Ywhah – 14-3-3 protein eta in Rattus norvegicus

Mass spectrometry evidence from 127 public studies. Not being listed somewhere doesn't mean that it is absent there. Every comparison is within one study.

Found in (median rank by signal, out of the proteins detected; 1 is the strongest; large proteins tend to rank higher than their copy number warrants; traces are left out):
  cultured neuronal cells [rank 35 of 6300 (1 study)]
  cerebral cortex [rank 30 of 3900 (1 study)]
  medial prefrontal cortex [rank 57 of 4500 (1 study)]
  PC12 cells [rank 73 of 3600 (3 studies, 66 to 150)]
  trigeminal ganglion [rank 86 of 4800 (1 study)]
  cerebellum molecular layer [rank 100 of 5100 (1 study)]
  cortical neurons [rank 86 of 3300 (2 studies, 68 to 100)]
  hippocampus [rank 95 of 4000 (11 studies, middle half 64 to 140)]
  nucleus accumbens [rank 130 of 5900 (2 studies, 120 to 140)]
  cerebellar white matter [rank 120 of 4900 (1 study)]
  brain [rank 100 of 3200 (9 studies, middle half 67 to 170)]
  neocortex [rank 110 of 3300 (1 study)]
  spinal cord [rank 150 of 5500 (4 studies, 65 to 460)]
  left atrium [rank 210 of 5600 (1 study)]
  lateral septum [rank 170 of 3800 (1 study)]
  medial amygdala [rank 190 of 4500 (1 study)]
  right atrium [rank 220 of 5700 (1 study)]
  visual cortex [rank 140 of 1900 (1 study)]
  periodontal ligament [rank 79 of 600 (1 study)]
  cardiomyocytes [rank 200 of 3500 (4 studies, 110 to 550)]
  NR8383 cells [rank 220 of 3700 (2 studies, 140 to 300)]
  primitive heart tube [rank 310 of 7100 (1 study)]
  right ventricle [rank 220 of 3200 (2 studies, 160 to 280)]
  INS-1 cells [rank 300 of 5000 (1 study)]
  left ventricle [rank 320 of 5400 (1 study)]
  frontal cortex [rank 360 of 5800 (2 studies, 350 to 360)]
  INS-1E cells [rank 380 of 6300 (2 studies, 260 to 500)]
  oligodendrocyte precursor cells [rank 290 of 3400 (1 study)]
  heart ventricle [rank 230 of 2100 (1 study)]
  INS-1 832/13 cells [rank 300 of 3200 (1 study)]
  cardiac fibroblasts [rank 290 of 2800 (1 study)]
  lung [rank 410 of 5100 (3 studies, 5 to 430)]
  heart primordium [rank 500 of 7200 (1 study)]
  heart left ventricle [rank 350 of 3300 (5 studies, 280 to 520)]
  spinal dorsal horn [rank 250 of 1700 (1 study)]
  C6 cells [rank 240 of 1300 (1 study)]
  retina [rank 180 of 690 (1 study)]
  colon [rank 290 of 1800 (1 study)]
  bone marrow mesenchymal stromal cells [rank 600 of 7300 (1 study)]
  cochlea [rank 320 of 2000 (1 study)]
  Sertoli cells [rank 500 of 4400 (1 study)]
  heart [rank 350 of 2100 (14 studies, middle half 280 to 510)]
  NR8383 macrophages [rank 330 of 1300 (1 study)]
  testis [rank 550 of 3000 (4 studies, 31 to 640)]
  ovary [rank 490 of 2400 (1 study)]
  spleen [rank 520 of 2600 (1 study)]
  RCS cells [rank 610 of 3400 (1 study)]
  plantaris muscle [rank 390 of 1100 (1 study)]
  astrocytes [rank 560 of 2200 (2 studies, 460 to 670)]
  thymus [rank 770 of 3800 (1 study)]
  spermatocytes [rank 850 of 4300 (1 study)]
  bronchoalveolar lavage fluid [rank 430 of 1100 (1 study)]
  glomerulus [rank 1000 of 6200 (1 study)]
  atrial cardiomyocytes [rank 890 of 4400 (1 study)]
  skeletal muscle [rank 720 of 2600 (2 studies, 710 to 720)]
  kidney [rank 900 of 4000 (6 studies, 86 to 1300)]
  skin [rank 400 of 780 (1 study)]
  primary hepatocytes [rank 720 of 2200 (1 study)]
  liver microtissues [rank 480 of 880 (1 study)]
  kidney tubules [rank 1300 of 5900 (1 study)]
  blood [rank 600 of 1400 (1 study)]
  ependymal cells [rank 580 of 1100 (1 study)]
  urine [rank 740 of 1900 (1 study)]
  spermatids [rank 1200 of 4200 (1 study)]
  cardiomyocyte-neuron co-culture [rank 920 of 2500 (1 study)]
  cerebrospinal fluid [rank 600 of 990 (1 study)]
  muscle [rank 730 of 1400 (1 study)]
  R28 cells [rank 1300 of 4200 (1 study)]
  neurointermediate lobe of pituitary [rank 1700 of 7400 (2 studies, 1300 to 2100)]
  liver [rank 1200 of 3000 (12 studies, middle half 930 to 1700)]
  submandibular gland [rank 2400 of 4700 (1 study)]

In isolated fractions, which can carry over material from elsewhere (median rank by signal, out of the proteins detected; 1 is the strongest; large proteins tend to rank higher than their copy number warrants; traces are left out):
  hippocampus, synaptoneurosomes [rank 73 of 3800 (1 study)]
  cultured neuronal cells, culture medium [rank 88 of 2900 (1 study)]
  INS-1E cells, cytoplasm [rank 150 of 6800 (1 study)]
  prefrontal cortex, non-synaptic mitochondria [rank 71 of 960 (1 study)]
  PC12 cells, culture medium [rank 94 of 1600 (2 studies, 51 to 140)]
  prefrontal cortex, synaptosol [rank 76 of 850 (1 study)]
  prefrontal cortex, cytosol [rank 94 of 1200 (2 studies, 94 to 95)]
  neonatal ventricular myocytes, culture medium [rank 71 of 620 (1 study)]
  hippocampus, synaptosomes [rank 150 of 2100 (1 study)]
  cultured neurons, membranes [rank 170 of 2300 (1 study)]
  NR8383 cells, culture medium [rank 85 of 450 (1 study)]
  striatum, membranes [rank 220 of 2400 (1 study)]
  C6 cells, culture medium [rank 150 of 630 (1 study)]
  frontal cortex, synaptosomes [rank 510 of 6700 (1 study)]
  NR8383 macrophages, culture medium [rank 140 of 540 (1 study)]
  NCI-H358 cells in decellularized lung scaffold, extracellular matrix extract (Homo sapiens with Rattus norvegicus) [rank 370 of 3000 (1 study)]
  prefrontal cortex, synaptosomes [rank 330 of 1800 (1 study)]
  cortical neurons, cell surface [rank 230 of 830 (1 study)]
  INS-1E cells, nucleus [rank 910 of 9300 (1 study)]
  juxtamedullary renal cortex, depleted of abundant proteins [rank 430 of 1500 (1 study)]
  INS-1E cells, membranes [rank 1200 of 9300 (1 study)]
  right ventricle, mitochondria [rank 680 of 2500 (1 study)]
  L6 myoblasts, membranes [rank 1200 of 6200 (1 study)]

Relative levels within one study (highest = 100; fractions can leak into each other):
  brain 100, lung 16, heart 15, spleen 12, down to liver 3
  brain 100, testis 29, kidney 18, liver 11
  fractions of INS-1E cells: cytoplasm 100, whole 49, nucleus 20, membranes 8

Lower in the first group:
  right cerebral cortex of adult rats | MCAO with 7 days reperfusion vs sham | 1.6× (n=4)
  neonatal rat ventricular myocytes in culture | Tbx18 transduction vs GFP transduction | 1.7× (n=5)

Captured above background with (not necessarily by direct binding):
  immunoprecipitates from cultured rat cardiomyocytes | vinculin pull-down vs IgG control | quantified only in Vinculin IP (n=3)
  RFP-Trap pull-downs from neonatal rat ventricular myocytes | PDE3A1-mCherry pull-down vs mCherry alone | 3.1× (n=3)
  RFP-Trap pull-downs from neonatal rat ventricular myocytes | PDE3A2-mCherry pull-down vs mCherry alone | 3.7× (n=3)

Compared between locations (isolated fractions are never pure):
  Rattus norvegicus brain | synaptic vesicle fraction vs synaptosome fraction | 4.6× lower (n=3)
  Rattus norvegicus | brain vs liver | 8.9× higher (n=3)
  Rattus norvegicus | cardiac fibroblasts vs cardiomyocytes | 1.6× lower (n=3)
  femoral bone tissue of rats | defect callus with scaffold vs contralateral bone, diabetic rats, 21 days | 1.6× lower (n=4)
  Rattus norvegicus INS-1E cells | cytoplasm vs total lysate | 1.6× higher (n=3)
  Rattus norvegicus INS-1E cells | membrane fraction vs total lysate | 7× lower (n=3)
  Rattus norvegicus INS-1E cells | nucleus vs total lysate | 2.5× lower (n=3)
  Rattus norvegicus | kidney vs lung | 2.2× lower (n=8, technical repeats)
  Rattus norvegicus | kidney vs liver | 1.6× higher (n=3)
  Rattus norvegicus | liver vs brain | 32× lower (n=8, technical repeats)
  Rattus norvegicus | lung vs kidney | 1.6× higher (n=4)
  Rattus norvegicus | testis vs liver, both fresh frozen | 2.1× higher (n=4)
  Rattus norvegicus | testis vs liver | 2.6× higher (n=3)